## SM 38:0

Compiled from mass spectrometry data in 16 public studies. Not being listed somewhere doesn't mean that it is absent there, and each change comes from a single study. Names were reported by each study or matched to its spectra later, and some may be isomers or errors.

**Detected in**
  blood plasma (Homo sapiens) [4 studies]
  sciatic nerve (Mus musculus) [3 studies]
  kidney (Mus musculus) [2 studies]
  blood plasma (Mus musculus) [2 studies]
  Huh7 cells (Homo sapiens) [1 study]
  Huh-7 Lok cells (Homo sapiens) [1 study]
  blood serum (Homo sapiens) [1 study]
  skeletal muscle (Homo sapiens) [1 study]
  muscle (Homo sapiens) [1 study]
  adipose stem cells (Homo sapiens) [1 study]
  retina (Mus musculus) [1 study]
  dorsal root ganglion (Mus musculus) [1 study]
  macrophages (Mus musculus) [1 study]
  skeletal muscle (Mus musculus) [1 study]
  lung airways (Mus musculus) [1 study]
  liver (Mus musculus) [1 study]
  blood plasma (Rattus norvegicus) [1 study]
  supraspinatus muscle (Rattus norvegicus) [1 study]

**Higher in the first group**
  high-fat diet vs control diet, at 16 weeks, in blood plasma of male C57BL/6 mice: 2.1x (n=10)
  high-fat diet vs control diet, at 24 weeks, in blood plasma of male C57BL/6 mice: 1.5x (n=8)

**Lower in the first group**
  diet reversal to 10% fat vs continued high-fat diet, both with streptozotocin, at 24 weeks, in blood plasma of male C57BL/6 mice: 2.1x (n=9)